NPDC1 – Neural proliferation differentiation and control protein 1, Homo sapiens [Q9NQX5]

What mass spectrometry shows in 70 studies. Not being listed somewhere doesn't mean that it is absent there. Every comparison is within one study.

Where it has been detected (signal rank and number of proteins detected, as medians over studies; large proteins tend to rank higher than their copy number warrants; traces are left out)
• cerebrospinal fluid — rank 300 of 870 (17 studies, middle half 240 to 400)
• pheochromocytoma cells — rank 950 of 3600 (1 study)
• aqueous humor — rank 630 of 1300 (2 studies, 180 to 1100)
• adrenal medulla — rank 930 of 2400 (1 study)
• bronchoalveolar lavage fluid — rank 870 of 2000 (1 study)
• pancreatic islets — rank 1400 of 5200 (2 studies, 1400 to 1500)
• tear fluid and conjunctival cells — rank 700 of 1100 (1 study)
• exocrine pancreas — rank 2700 of 6700 (1 study)
• Merkel cell carcinoma xenograft tumor (Homo sapiens with Mus musculus) — rank 3600 of 11000 (1 study)
• paraganglioma — rank 2200 of 3500 (1 study)
• pancreatic neuroendocrine neoplasm — rank 3200 of 7000 (1 study)
• temporal lobe — rank 2300 of 3800 (1 study)
• 22Rv1 cells — rank 2600 of 4200 (2 studies, 2100 to 3100)
• perirhinal cortex — rank 2900 of 4900 (1 study)
• CA1 region of hippocampus — rank 3400 of 5300 (1 study)
• entorhinal cortex — rank 3300 of 4800 (1 study)
• hippocampus — rank 3500 of 5300 (1 study)
• Ewing sarcoma cells — rank 4200 of 7300 (1 study)
• midbrain organoids — rank 4000 of 6300 (1 study)
• iPSC-derived neurons — rank 4600 of 7400 (2 studies, 3700 to 5600)
• endothelial colony forming cells — rank 5000 of 8300 (1 study)
• SH-SY5Y cells — rank 4900 of 7500 (1 study)
• TT cells — rank 5100 of 8100 (1 study)
• prefrontal cortex — rank 5200 of 8500 (1 study)
• LNCaP cells — rank 5100 of 7800 (2 studies, 4200 to 6000)
• valve interstitial cells — rank 5000 of 7600 (1 study)
• NCI-H660 cells — rank 6000 of 9500 (1 study)
• LS180 cells — rank 7400 of 11000 (1 study)

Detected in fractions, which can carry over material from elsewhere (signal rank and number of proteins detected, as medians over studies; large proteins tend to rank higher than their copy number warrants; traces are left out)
• cerebrospinal fluid, bead-enriched fraction — rank 160 of 880 (1 study)
• seminal plasma, extracellular vesicles — rank 270 of 2200 (1 study)
• NB-EBC1 cells, plasma membrane — rank 1100 of 5000 (1 study)
• neuroblastoma xenograft, plasma membrane — rank 900 of 3300 (1 study)
• NBL-S cells, plasma membrane — rank 1200 of 4800 (1 study)

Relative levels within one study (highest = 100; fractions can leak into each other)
• BT-549 cells 100, MCF7 cells 79, SK-BR-3 cells 72, LCC2 cells 64, down to HCC1569 cells 24
• HCC1419 cells 100, T47D cells 60, MCF7 cells 42, SUM149PT cells 32, down to HCC38 cells 19
• MDA-MB-453 cells 100, BT-549 cells 67, HCC2157 cells 61, SUM185PE cells 57, down to MDA-MB-231 cells 27

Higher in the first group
• long-term zinc treatment vs untreated [human 22Rv1 prostate cancer cells]: 3.6× (n=3)
• 1% O2 vs 20% O2 for 7 days [primary human coronary artery endothelial cells cultured for 7 days]: quantified only in 1% O2 (n=5)
• ferric ammonium citrate vs vehicle [human HEK-293 cells]: 2.6× (n=3)
• 10 mM FAC vs untreated [human Huh7 hepatoma cells]: 4.1× (n=4)
• 1 mM FAC with copper vs untreated [human Huh7 hepatoma cells]: 2.1× (n=4)
• 10 mM FAC with copper vs untreated [human Huh7 hepatoma cells]: 4.4× (n=4)
• 10 nM R1881 vs ethanol vehicle [human LNCaP cells grown in charcoal-stripped serum medium]: 2.1× (n=3)
• STARD7 shRNA knockdown vs control shRNA [human MCF7 breast cancer cells]: 1.8× (n=3)
• JPH203 plus MK-2206 vs JPH203 alone [human MIA PaCa-2 pancreatic cancer cells]: 1.6× (n=3)
• 1 nM R1881 for 28 h vs DMSO [human VCaP prostate cancer cells after 2 days in hormone-deprived medium]: 1.5× (n=3)

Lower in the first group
• PeS-9 (4 µM, 48 h) vs DMSO vehicle [human 22Rv1 prostate cancer cells]: 2.6× (n=3)
• gefitinib (48 h) vs untreated, both with control siRNA [human A431 epidermoid carcinoma cells]: 1.3× (n=3)
• subarachnoid hemorrhage vs control [cerebrospinal fluid from human patients]: 1.8× (n=4)
• hypoxia (1% O2, 1 week) vs normoxia (21% O2) [human HEK293 wild-type cells]: quantified only in Normoxia (n=3)
• TSPAN2 overexpression vs CD63 overexpression [extracellular vesicles from human HEK-293T cells]: quantified only in CD63 (n=3)
• DMAG-17 (3 days) vs untreated [proliferative early-passage human IMR90 lung fibroblasts]: 1.6× (n=3)
• 8 uM Bortezomib (4 h) vs untreated, proliferative cells [human IMR90 lung fibroblasts]: 1.5× (n=4)
• squamous cell carcinoma vs adenocarcinoma [early-stage non-small cell lung cancer tumours]: 1.3× (n=32)
• IFN-γ (24 h) vs no IFN-γ, both with negative control siRNA [human NCI-H1944 lung adenocarcinoma cells]: 1.9× (n=3)
• IFN-γ (48 h) vs no IFN-γ, both with negative control siRNA [human NCI-H1944 lung adenocarcinoma cells]: 1.9× (n=3)
• IFN-γ (24 h) vs no IFN-γ, both with PTP4A1 siRNA [human NCI-H1944 lung adenocarcinoma cells]: 1.7× (n=3)
• IFN-γ (48 h) vs no IFN-γ, both with PTP4A1 siRNA [human NCI-H1944 lung adenocarcinoma cells]: 1.4× (n=3)

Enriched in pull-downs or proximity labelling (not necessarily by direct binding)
• StcE E447D pull-down vs unenriched lysate [StcE E447D mucin pull-downs from human SK-BR-3 breast cancer cell lysate vs human SK-BR-3 breast cancer cell lysate]: 820× (n=3)
• Rab3b-APEX2 pull-down vs NES-APEX2 pull-down [streptavidin pull-downs of biotinylated proteins from human umbilical vein endothelial cells (HUVEC)]: 7.7× (n=3)

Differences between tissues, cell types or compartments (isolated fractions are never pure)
• density fraction 7 (mitochondria-enriched EVs) vs fraction 4 (endo-lysosomal-enriched EVs) [extracellular vesicles isolated by density gradient from postmortem brain tissue of individuals with Alzheimer's disease]: 2.5× lower (n=8)
• islets vs exocrine tissue, non-pregnant [Homo sapiens]: 3.3× higher (n=6)

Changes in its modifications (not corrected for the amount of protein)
• S229 phosphorylation (Q9NQX5): CT45 siRNA vs control siRNA, untreated [human 59M ovarian cancer cells]: 1.7× lower (n=4)
• S229 phosphorylation (Q9NQX5): MRTX1257 (72 h) vs DMSO [human NCI-H358 lung cancer cells]: 1.4× higher (n=4)
• S229 phosphorylation (Q9NQX5): palbociclib-resistant vs palbociclib-sensitive, both LTED in oestrogen-deprived medium [human MCF7 breast cancer cells]: 3.8× higher (n=3)
• S229 phosphorylation (Q9NQX5): cisplatin for 24 h vs untreated, V5 control cells [human OVCAR5 ovarian cancer cells]: 1.6× lower (n=4)
• S229 phosphorylation (Q9NQX5): USP7 inhibitor (2 h) vs untreated [human retinal pigment epithelial cells]: 1.6× lower (n=3)
• S229 phosphorylation (Q9NQX5): USP7 inhibitor (4 h) vs untreated [human retinal pigment epithelial cells]: 1.6× lower (n=2)
• S229 phosphorylation (Q9NQX5): okadaic acid vs untreated [human retinal pigment epithelial cells]: 1.4× lower (n=3)
• S229 phosphorylation (Q9NQX5): DYRK1A(WT)-SFB overexpression vs parental [human RPE-1 retinal pigment epithelial cells]: 1.4× higher (n=4)
• S229 phosphorylation (Q9NQX5): kinase-dead DYRK1A(K188R)-SFB vs wild-type DYRK1A-SFB overexpression [human RPE-1 retinal pigment epithelial cells]: 1.8× lower (n=4)
• S229 phosphorylation (Q9NQX5): LB-100 (4 µM, 12 h) vs untreated [human SW-480 colorectal adenocarcinoma cells]: 1.8× lower (n=4)
• S319 phosphorylation (Q9NQX5): 10% serum (10 min) vs untreated [human ML-1 cells]: 14× higher (n=4)